Fhod1 (FH1/FH2 domain-containing protein 1), Mus musculus [Q6P9Q4]

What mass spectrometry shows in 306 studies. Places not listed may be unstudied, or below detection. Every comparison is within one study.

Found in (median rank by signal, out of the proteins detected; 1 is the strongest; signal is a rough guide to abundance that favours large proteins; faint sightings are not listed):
- Hepa 1-6 cells [#460 of 7800 (1 study)]
- glomeruli [#660 of 9700 (1 study)]
- calvarial osteoblasts [#600 of 4800 (1 study)]
- liver endothelial cells [#610 of 4100 (1 study)]
- podocytes [#860 of 7400 (1 study)]
- B16-F10 cells [#950 of 7400 (1 study)]
- liver sinusoidal endothelial cells [#920 of 6500 (1 study)]
- ML-1 cells [#1000 of 7000 (1 study)]
- mesangial cells [#710 of 3500 (1 study)]
- quadriceps muscle [#720 of 3100 (3 studies, 480 to 1500)]
- lung [#1000 of 5700 (19 studies, middle half 880 to 1200)]
- splenic red pulp macrophages [#1100 of 6400 (1 study)]
- subcutaneous adipose tissue [#1300 of 8700 (1 study)]
- kidney glomerulus [#1300 of 8800 (1 study)]
- visceral adipose tissue [#1300 of 8700 (1 study)]
- lung adenocarcinoma cells [#1100 of 5500 (1 study)]
- cortical astrocytes [#1300 of 6500 (1 study)]
- glomerular endothelial cells [#1000 of 4000 (1 study)]
- gastrocnemius muscle [#950 of 3400 (5 studies, 910 to 1300)]
- fibroblasts [#1300 of 6400 (2 studies, 1200 to 1500)]
- bone marrow inflammatory monocytes [#1400 of 6700 (1 study)]
- spleen [#1400 of 6600 (11 studies, middle half 1100 to 1800)]
- diaphragm [#1300 of 6100 (1 study)]
- spinal cord macrophages [#1600 of 8400 (1 study)]
- mast cells [#1500 of 6600 (1 study)]
- skeletal muscle [#1100 of 3500 (12 studies, middle half 940 to 1600)]
- bone marrow [#1700 of 7600 (2 studies, 1300 to 2100)]
- cancer-associated fibroblasts [#1500 of 5500 (1 study)]
- B cells [#1700 of 6800 (2 studies, 1100 to 2400)]
- naive CD4+ T cells [#1400 of 4200 (2 studies, 1000 to 1800)]
- osteoclasts [#1300 of 3400 (1 study)]
- triceps brachii muscle [#980 of 2000 (1 study)]
- cultured microglia [#1900 of 7000 (1 study)]
- colon epithelial cells [#1900 of 6800 (3 studies, 1500 to 3200)]
- lung tumor [#1700 of 5500 (1 study)]
- bEnd.3 cells [#1700 of 5300 (2 studies, 1500 to 1900)]
- Th17 cells [#1800 of 6000 (1 study)]
- E0771 cells [#1900 of 6000 (1 study)]
- N9 microglia [#2000 of 6300 (1 study)]
- tenocytes [#2000 of 6200 (1 study)]
- muscle [#1500 of 3500 (2 studies, 1400 to 1600)]
- C2C12 cells [#2000 of 6100 (2 studies, 920 to 3000)]
- activated CD4+ T cells [#1700 of 4600 (2 studies, 1400 to 2100)]
- glomerulus [#1700 of 4200 (5 studies, 1300 to 2500)]
- MutuDC cells [#2100 of 6400 (1 study)]
- MPC3 cells [#1300 of 2500 (1 study)]
- bone marrow-derived dendritic cells [#1500 of 3200 (1 study)]
- bone marrow-derived macrophages [#2100 of 6300 (6 studies, 1300 to 3300)]
- bone marrow neutrophils [#1700 of 4200 (1 study)]
- Th2 cells [#2300 of 7200 (2 studies, 1900 to 2600)]
- cytotoxic T cells [#2200 of 6600 (5 studies, 1500 to 2900)]
- spleen B cells [#2100 of 5900 (2 studies, 2100 to 2200)]
- somites [#2400 of 7500 (1 study)]
- LLC cells [#2100 of 5500 (1 study)]
- NSC-34 cells [#2200 of 6300 (1 study)]
- soleus muscle [#2000 of 4900 (4 studies, 1300 to 2300)]
- microglia [#2300 of 6300 (7 studies, 1500 to 4500)]
- lung neutrophils [#1800 of 4000 (2 studies, 1800 to 1900)]
- preosteoclasts [#2200 of 5600 (1 study)]
- posterior presomitic mesoderm [#2500 of 7400 (1 study)]
- γδT17 cells [#2300 of 6100 (1 study)]
- ovary [#2300 of 5900 (1 study)]
- CD4+ T cells [#2500 of 7200 (4 studies, 2300 to 3800)]
- J774A.1 cells [#2300 of 5900 (1 study)]
- macrophages [#2200 of 5500 (2 studies, 1700 to 2700)]
- iKras PDAC cells [#2200 of 5100 (1 study)]
- lung fibroblasts [#2600 of 7100 (1 study)]
- NIH-3T3 cells [#2400 of 6200 (4 studies, 1900 to 3600)]
- embryonic fibroblasts [#2500 of 6400 (17 studies, middle half 2200 to 3400)]
- tibialis anterior muscle [#1600 of 2500 (2 studies, 1300 to 1800)]
- anterior presomitic mesoderm [#2700 of 7500 (1 study)]
- alveolar macrophages [#2000 of 4000 (1 study)]
- liver-recruited macrophages [#2200 of 4600 (1 study)]
- BMA3.1A7 cells [#2400 of 5500 (1 study)]
- LM3 cells [#2500 of 5800 (1 study)]
- NCU10K cells [#2000 of 3600 (1 study)]
- immortalized bone marrow-derived macrophages [#2400 of 5100 (3 studies, 2100 to 4000)]
- testis [#3100 of 8600 (3 studies, 2700 to 5300)]
- blood myeloid cells [#2600 of 6000 (1 study)]
- colon [#2900 of 7500 (5 studies, 2000 to 4300)]
- immortalized macrophages [#2000 of 3400 (2 studies, 1300 to 2700)]
- MH22a cells [#2700 of 6300 (1 study)]
- AML12 cells [#2600 of 5800 (2 studies, 2500 to 2700)]
- C2C12 myotubes [#2500 of 5400 (2 studies, 1400 to 3600)]
- embryo head [#3000 of 7400 (1 study)]
- round spermatids [#2800 of 6100 (2 studies, 2100 to 3400)]
- Hoxb8-derived macrophages [#2500 of 5100 (2 studies, 2500 to 2600)]
- Hoxb8-derived neutrophils [#2200 of 3900 (1 study)]
- heart left ventricle [#2500 of 5100 (2 studies, 2300 to 2700)]
- 3T3-L1 adipocytes [#2000 of 3000 (1 study)]
- heart [#2700 of 5500 (4 studies, 2300 to 4200)]
- BV-2 cells [#2900 of 6200 (3 studies, 1400 to 3300)]
- KP-1 cells [#2200 of 3600 (1 study)]
- Paneth cells [#2500 of 4600 (1 study)]
- skin fibroblasts [#2700 of 5400 (1 study)]
- IMG microglial cells [#3300 of 7700 (2 studies, 3200 to 3300)]
- alveolar type 2 cells [#2300 of 3700 (1 study)]
- CD8+ T cells [#3100 of 6700 (11 studies, middle half 2600 to 3300)]
- Paneth cells (Mus musculus with Salmonella enterica) [#2500 of 4600 (1 study)]
- KPK cells [#2300 of 3700 (1 study)]
- proximal colon [#2900 of 5900 (1 study)]
- sciatic nerve [#3200 of 7000 (3 studies, 2600 to 3600)]
- liver [#3100 of 6400 (31 studies, middle half 2600 to 3700)]
- gonadal white adipocytes [#3400 of 7600 (1 study)]
- hepatoma cells [#3600 of 8600 (1 study)]
- Pfa1 cells [#2500 of 4100 (1 study)]
- kidney [#3100 of 6300 (14 studies, middle half 2800 to 3400)]
- brown adipose tissue [#2900 of 5300 (6 studies, 1400 to 3900)]
- AML cells [#3000 of 5600 (1 study)]
- spinal cord neural stem cells [#2900 of 5400 (1 study)]
- blood basophils [#2400 of 3700 (1 study)]
- distal colon [#3100 of 6000 (1 study)]
- lymph node T cells [#3400 of 7000 (1 study)]
- activated B cells [#3600 of 7800 (2 studies, 3200 to 3900)]
- epididymal white adipose tissue [#3200 of 6200 (3 studies, 1700 to 3500)]
- ileum [#3200 of 6100 (1 study)]
- B16 cells [#3000 of 5600 (1 study)]
- induced regulatory T cells [#2500 of 3800 (1 study)]
- peritoneal macrophages [#3400 of 6800 (1 study)]
- intestinal crypts [#2500 of 3800 (2 studies, 2400 to 2600)]
- adipose tissue [#3400 of 6500 (1 study)]
- brain endothelial cells [#2900 of 4900 (4 studies, 2100 to 4800)]
- bone marrow pro/pre-B cells [#2700 of 4200 (1 study)]
- RAW264.7 cells [#3200 of 5700 (2 studies, 3100 to 3400)]
- embryonic stem cells [#3500 of 6600 (6 studies, 1800 to 4100)]
- intestinal epithelial cells [#3700 of 7300 (1 study)]
- spermatogonia [#3700 of 7300 (1 study)]
- colon (Mus musculus with Citrobacter rodentium) [#3000 of 4700 (1 study)]
- cardiac outflow tract [#3500 of 6200 (1 study)]
- colon epithelium (Mus musculus with Citrobacter rodentium) [#3500 of 6300 (1 study)]
- MEF cells [#3200 of 5100 (1 study)]
- T cells [#3800 of 6800 (2 studies, 3700 to 3900)]
- peritoneal exudate cells [#3200 of 4700 (1 study)]
- gonadal adipose tissue [#3700 of 6400 (1 study)]
- muscle stem cells [#3900 of 6900 (1 study)]
- large intestine [#4000 of 7300 (1 study)]
- spermatocytes [#3900 of 7000 (1 study)]
- femur [#3700 of 6200 (1 study)]
- pericytes [#3400 of 5000 (1 study)]
- brain [#5000 of 11000 (1 study)]
- leukemia stem cells [#3800 of 6100 (2 studies, 2400 to 5200)]
- cardiomyocytes [#3700 of 5800 (2 studies, 3600 to 3800)]
- right atrium [#3600 of 5500 (1 study)]
- forebrain [#4300 of 7600 (1 study)]
- small intestine [#3600 of 5200 (1 study)]
- thymus [#4400 of 7900 (2 studies, 4100 to 4700)]
- forearm bone [#4000 of 6400 (1 study)]
- subcutaneous white adipose tissue [#3900 of 6100 (3 studies, 3800 to 4000)]
- pancreatic cancer cells [#4200 of 7100 (1 study)]
- head [#3800 of 5800 (1 study)]
- Ba/F3 cells [#3800 of 5700 (1 study)]
- mIMCD3 cells [#3800 of 5500 (1 study)]
- pelvis [#4000 of 6100 (1 study)]
- pancreas [#4600 of 7900 (1 study)]
- hippocampus [#4300 of 6800 (1 study)]
- primary myoblasts [#4000 of 6000 (1 study)]
- stomach [#4600 of 7700 (2 studies, 4200 to 4900)]
- blood progenitor cells [#4900 of 8300 (1 study)]
- cortex [#4400 of 6700 (1 study)]
- intestine [#4900 of 7800 (2 studies, 4700 to 5100)]
- thoracic aorta [#4900 of 7900 (1 study)]

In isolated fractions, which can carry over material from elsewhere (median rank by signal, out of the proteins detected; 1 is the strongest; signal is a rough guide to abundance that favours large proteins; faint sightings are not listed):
- gastrocnemius muscle, soluble fraction [#330 of 4300 (1 study)]
- C2C12 cells, cytoplasm [#860 of 6900 (1 study)]
- blood serum, depleted of abundant proteins [#480 of 1700 (2 studies, 220 to 750)]
- lung, extracellular vesicles [#760 of 3600 (1 study)]
- brain endothelial cells, extracellular vesicles [#910 of 4900 (1 study)]
- dermal microvascular endothelial cells, extracellular vesicles [#910 of 3300 (1 study)]
- lung, nuclear extract [#1900 of 7400 (1 study)]
- bone marrow, cytoplasm [#2100 of 7300 (1 study)]

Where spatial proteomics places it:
- cytoplasm [liver]

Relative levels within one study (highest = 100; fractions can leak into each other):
- mesangial cells 100, glomerular endothelial cells 63, podocytes 5
- cultured microglia 100, BV-2 cells 35, microglia 30
- kidney 100, liver 72, brain 41
- lung 100, spleen 65, bone marrow 32, skeletal muscle 20, down to brain 6

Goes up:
- mTOR inhibitor (2 days) vs normal E4.5, in single pre-implantation mouse embryos: 1.5-fold (n=5)
- DSS colitis day 80 vs healthy, in decellularized extracellular matrix of colon from mice: 2.2-fold (n=5)
- Lrrc58 siRNA A vs scramble siRNA, in primary hepatocytes isolated from mouse liver, cultured: 1.4-fold (n=5)
- day 4 neutrophils vs day 0 progenitors, control cells, in neutrophils differentiated from mouse Hoxb8 cells for 4 days vs mouse Hoxb8 cell-derived progenitors, before differentiation: 4.7-fold (n=3)
- high-fat diet-induced obesity vs chow-fed control, in inguinal white adipose tissue of adult male C57BL/6J mice: 1.6-fold (n=5)
- hepatocyte-specific Atg7 knockout vs control, in cytoplasmic fraction of livers from 3-month-old C57BL/6 mice: 3-fold
- hepatocyte Atg7 knockout with p62 S351A vs control, in cytoplasmic fraction of livers from 3-month-old C57BL/6 mice: 2.4-fold
- Ndufs4 knockout vs non-targeting control, in allograft tumors of mouse melanoma cells grown in C57BL/6 mice: 1.4-fold (n=4)
- tirapazamine-resistant subline (kept in 5 µM tirapazamine) vs parental line, in mouse MH22a hepatoma cells: 1.3-fold (n=3)
- beta-cell Vps41 knockout vs floxed control, in pancreatic islets of female mice: 2.4-fold (n=3)
- 4 weeks vs 1 week of age, in spleen of C57BL/6J mice: 1.8-fold (n=10)

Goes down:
- LPS + IL-4 stimulation vs naive, in primary B cells from mouse lymph nodes, activated in culture: 2.9-fold (n=3)
- activated vs naive, in primary B cells from mouse lymph nodes: 2.2-fold (n=3)
- LPS and IL-4 (24 h) vs naive, in CD19+ B cells sorted from lymph nodes of adult C57BL/6 mice: 2-fold (n=3)
- TLR9 ligand added vs none, in wild-type B cells stimulated with anti-IgM and anti-CD40, in splenic CD23+ B cells from mice, purified and stimulated in vitro: 1.4-fold (n=4)
- TLR9 ligand added vs none, in Rock1 knockout B cells stimulated with anti-IgM and anti-CD40, in splenic CD23+ B cells from mice, purified and stimulated in vitro: 1.4-fold (n=4)
- anti-CD40 + IL-4 (40 h) vs naive, in B cells purified from lymph nodes of adult C57BL/6 mice: 2.1-fold (n=3)
- anti-IgM (40 h) vs naive, in B cells purified from lymph nodes of adult C57BL/6 mice: 1.9-fold (n=3)
- anti-IgM + anti-CD40 (40 h) vs naive, in B cells purified from lymph nodes of adult C57BL/6 mice: 2.6-fold (n=3)
- anti-IgM + anti-CD40 + IL-4 (40 h) vs naive, in B cells purified from lymph nodes of adult C57BL/6 mice: 2.8-fold (n=3)
- anti-IgM + IL-4 (40 h) vs naive, in B cells purified from lymph nodes of adult C57BL/6 mice: 2.2-fold (n=3)
- CD3/CD28 activation for 48 h vs non-stimulated, empty vector, in primary CD4+ T cells from mice transduced with an empty vector: 1.7-fold (n=4)
- CD3/CD28 stimulation for 48 h vs not stimulated, Foxk1 knockout, in CD8+ T cells from wild-type mice: 1.6-fold (n=4)
- wild-type C. rodentium-attached cells (6 dpi) vs uninfected, in EpCAM+ colonic epithelial cells sorted from distal colon of C57BL/6 mice: 2.7-fold (n=3)
- CRM12 C. rodentium-attached cells (6 dpi) vs uninfected, in EpCAM+ colonic epithelial cells sorted from distal colon of C57BL/6 mice: 2.6-fold (n=3)
- C. rodentium-attached vs non-attached cells, wild-type infection at 6 dpi, in EpCAM+ colonic epithelial cells sorted from distal colon of C57BL/6 mice: 1.5-fold (n=3)
- C. rodentium-attached vs non-attached cells, CRM12 infection at 6 dpi, in EpCAM+ colonic epithelial cells sorted from distal colon of C57BL/6 mice: 1.6-fold (n=3)
- oxaliplatin (25 uM, 48 h) vs vehicle, in cultured dorsal root ganglion explants of adult wild-type mice: 1.7-fold (n=4)
- CYLD-deficient vs wild-type, day 4 of reprogramming, in mouse embryonic fibroblasts and early iPSC colonies during reprogramming with Yamanaka factors: 2.3-fold (n=3)
- Rbm20 P635L knock-in vs wild type, in NP-40 soluble fraction of left ventricles of 14-17 week old mice: 1.3-fold (n=6)
- LPS (24 h) vs untreated, in Kdm5b knockout cells, in immortalized adult-derived mouse microglial (IMG) cells: 1.6-fold (n=3)
- Pam3CSK4 (100 ng/mL, 6 h) vs untreated, in immortalized bone-marrow-derived macrophages from mice: 2-fold (n=3)
- LPS (24 h) vs untreated, in immortalized mouse macrophages (wild type): 1.9-fold (n=3)
- Mycobacterium tuberculosis infection (MOI 5, 24 h) vs uninfected, in J774.2 mouse macrophage cells: 1.7-fold (n=3)
- Slc33a1 knockout with empty vector vs Slc33a1 cDNA add-back, in Slc33a1 knockout KPK mouse lung cancer cells: 1.3-fold (n=3)
- 4 weeks vs 1 week of age, in liver of C57BL/6J mice: 1.6-fold (n=10)
- day 21 vs day 7 of osteogenic differentiation, in matrix vesicles isolated from extracellular matrix of MC3T3-E1 mouse osteoblast cultures: 2.9-fold (n=3)
- osmotic stress (sucrose 450 mosm/L, 24 h) vs control medium, both mock transfected, in mouse embryonic fibroblast (MEF) cells: 3.8-fold (n=5)
- osmotic stress (sucrose 450 mosm/L, 24 h) vs control medium, both Bpgm knockdown, in mouse embryonic fibroblast (MEF) cells: 2.4-fold (n=5)
- siRNA knockdown vs negative control siRNA, in cultured NG2-positive pericytes from mouse skin: 1.7-fold (n=3)
- 24 h 2D culture of primary hepatocytes vs whole liver, in primary hepatocytes isolated from liver of adult male C57BL/6NTac mice and 2D-cultured vs liver of adult male C57BL/6NTac mice: quantified only in Liver (n=8)
- LPS vs untreated, in ROSA control knockout cells, in RAW264.7-Dox-Cas9 mouse macrophage cells with Cas9 induced by doxycycline: 1.5-fold (n=3)
- zygotene vs leptotene spermatocytes, in sorted male germ cells from mouse testis: 2-fold (n=3)
- early pachytene vs zygotene spermatocytes, in sorted male germ cells from mouse testis: 1.5-fold (n=3)

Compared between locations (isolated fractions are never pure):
- MoVes vs small EVs, in extracellular vesicles from mouse 4T1 breast cancer cells: 2.1-fold lower (n=3)
- MoVes vs large EVs, in extracellular vesicles from mouse 4T1 breast cancer cells: 2.2-fold lower (n=3)
- kidney vs brain, in Mus musculus: 2.6-fold higher (n=2)
- kidney vs brain, in Mus musculus: 2.4-fold higher (n=2)
- kidney vs liver, ZT10, in Mus musculus nuclear extract: 2.1-fold higher (n=3)
- liver vs brain, in Mus musculus: 1.7-fold higher (n=2)
- lung vs liver, ZT7, in Mus musculus nuclear extract: 7.7-fold higher (n=3)
- lung vs liver, ZT10, in Mus musculus nuclear extract: 11-fold higher (n=3)
- mesangial cells vs endothelial cells, in Mus musculus: 1.6-fold higher (n=5)
- pDC vs cDC2, in Mus musculus: 2.1-fold lower (n=4)
- podocytes vs endothelial cells, in Mus musculus: 13-fold lower (n=5)

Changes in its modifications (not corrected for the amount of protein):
- S141 phosphorylation (Q6P9Q4): 32 °C vs 37 °C, both in 350 mOsm/l medium, in quiescent primary lung fibroblasts from mice, grown to confluence in culture: 1.6-fold lower (n=2)
- S360 phosphorylation (Q6P9Q4): pilocarpine-induced status epilepticus vs mock treatment, both 4 h after, diazepam given to both, in hippocampus of adult male C57BL/6N mice: 1.5-fold higher (n=4)
- S360 phosphorylation (Q6P9Q4): pilocarpine-induced status epilepticus vs mock treatment, both 24 h after, diazepam given to both, in hippocampus of adult male C57BL/6N mice: 1.5-fold higher (n=4)
- S370 phosphorylation (Q6P9Q4): compound 258 (2 h) vs vehicle (2 h), in muscle bundles of mice: 3.7-fold higher (n=5)
- S370 phosphorylation (Q6P9Q4): compound 258 (30 min) vs vehicle (30 min), in muscle bundles of mice: 4.7-fold higher (n=5)
- S502 phosphorylation (Q6P9Q4): insulin stimulation vs no insulin, both untreated, in 3T3-L1 adipocytes differentiated in culture from fibroblasts: 2-fold higher (n=4)
- S502 phosphorylation (Q6P9Q4): insulin (100 nM, 10 min) vs no insulin, in control cells, in mouse 3T3-L1 adipocytes differentiated in culture: 2.4-fold higher (n=6)
- S502 phosphorylation (Q6P9Q4): insulin (100 nM, 10 min) vs no insulin, in dexamethasone-treated cells, in mouse 3T3-L1 adipocytes differentiated in culture: 2.5-fold higher (n=4)
- S502 phosphorylation (Q6P9Q4): insulin (100 nM, 10 min) vs no insulin, in TNF-treated cells, in mouse 3T3-L1 adipocytes differentiated in culture: 2-fold higher (n=4)
- S502 phosphorylation (Q6P9Q4): insulin (100 nM, 10 min) vs no insulin, in MPQ-treated cells, in mouse 3T3-L1 adipocytes differentiated in culture: 2.2-fold higher (n=4); this study has 4 more such comparisons
- S502 phosphorylation (Q6P9Q4): ruxolitinib and EPO vs EPO alone, wild-type JAK2, in mouse Ba/F3 pro-B cells expressing JAK2: 1.9-fold lower (n=4)
- S502 phosphorylation (Q6P9Q4): HBSS starvation (1 h) vs fed DMEM, in ULK1-re-expressing cells, in ULK1/ULK2 double knockout mouse embryonic fibroblasts: 1.6-fold higher (n=5)
- S502 phosphorylation (Q6P9Q4): pilocarpine-induced status epilepticus vs mock treatment, both 4 h after, diazepam given to both, in hippocampus of adult male C57BL/6N mice: 1.5-fold higher (n=4)
- S502 phosphorylation (Q6P9Q4): pilocarpine-induced status epilepticus vs mock treatment, both 24 h after, diazepam given to both, in hippocampus of adult male C57BL/6N mice: 1.8-fold higher (n=4)
- S502 phosphorylation (Q6P9Q4): Fgfr2 lacking exon 18 fused to Bicc1 vs full-length Fgfr2 fused to Bicc1, in mouse NMuMG mammary epithelial cells stably expressing the indicated construct: 1.6-fold higher (n=3)
- S514 phosphorylation (Q6P9Q4): JAK2 V617F vs wild-type JAK2, both untreated, in mouse Ba/F3 pro-B cells expressing JAK2: 2.1-fold lower (n=4)
- S514 phosphorylation (Q6P9Q4): ruxolitinib and EPO vs EPO alone, wild-type JAK2, in mouse Ba/F3 pro-B cells expressing JAK2: 2.1-fold lower (n=4)
- S514 phosphorylation (Q6P9Q4): TrkC D240A;D242A knock-in vs wild type, in cortex of 4-6 week-old mice: 1.4-fold lower (n=4)
- S514 phosphorylation (Q6P9Q4): 72 h of epiblast-like cell induction vs untreated, in mouse embryonic stem cells (E14TG2a) differentiated towards epiblast-like cells: 4.2-fold lower (n=4)
- S524 phosphorylation (Q6P9Q4): HBSS starvation (1 h) vs fed DMEM, in ULK1-re-expressing cells, in ULK1/ULK2 double knockout mouse embryonic fibroblasts: 1.6-fold higher (n=5)
- S524 phosphorylation (Q6P9Q4): 72 h of epiblast-like cell induction vs untreated, in mouse embryonic stem cells (E14TG2a) differentiated towards epiblast-like cells: 2.1-fold lower (n=4)
- S527 phosphorylation (Q6P9Q4): quizartinib (24 h) vs untreated, in mouse Ba/F3 cells expressing FLT3-ITD with the insertion in the juxtamembrane domain: 3.6-fold lower (n=4)
- S527 phosphorylation (Q6P9Q4): HBSS starvation (1 h) vs fed DMEM, in ULK1-re-expressing cells, in ULK1/ULK2 double knockout mouse embryonic fibroblasts: 1.6-fold higher (n=5)
- S527 phosphorylation (Q6P9Q4): 72 h of epiblast-like cell induction vs untreated, in mouse embryonic stem cells (E14TG2a) differentiated towards epiblast-like cells: 2.4-fold lower (n=4)
- T499 phosphorylation (Q6P9Q4): insulin stimulation vs no insulin, both untreated, in 3T3-L1 adipocytes differentiated in culture from fibroblasts: quantified only in control insulin (n=4)
- T499 phosphorylation (Q6P9Q4): insulin (100 nM, 10 min) vs no insulin, in control cells, in mouse 3T3-L1 adipocytes differentiated in culture: 5.6-fold higher (n=6)
- T499 phosphorylation (Q6P9Q4): insulin (100 nM, 10 min) vs no insulin, in dexamethasone-treated cells, in mouse 3T3-L1 adipocytes differentiated in culture: quantified only in dex insulin (n=4)
- T499 phosphorylation (Q6P9Q4): insulin (100 nM, 10 min) vs no insulin, in MPQ-treated cells, in mouse 3T3-L1 adipocytes differentiated in culture: quantified only in MPQ insulin (n=4)
- T499 phosphorylation (Q6P9Q4): TNF vs untreated, both insulin-stimulated, in mouse 3T3-L1 adipocytes differentiated in culture: 3.3-fold lower (n=4)
- T499 phosphorylation (Q6P9Q4): antimycin A vs untreated, both insulin-stimulated, in mouse 3T3-L1 adipocytes differentiated in culture: 3.2-fold lower (n=4)
- T499 phosphorylation (Q6P9Q4): 30 min of epiblast-like cell induction vs untreated, in mouse embryonic stem cells (E14TG2a) differentiated towards epiblast-like cells: 5.8-fold higher (n=4)
- T499 phosphorylation (Q6P9Q4): Fgfr2 lacking exon 18 vs full-length Fgfr2, in mouse NMuMG mammary epithelial cells stably expressing the indicated construct: 2-fold higher (n=4)
- T499 phosphorylation (Q6P9Q4): Fgfr2 lacking exon 18 fused to Bicc1 vs full-length Fgfr2 fused to Bicc1, in mouse NMuMG mammary epithelial cells stably expressing the indicated construct: 1.6-fold higher (n=3)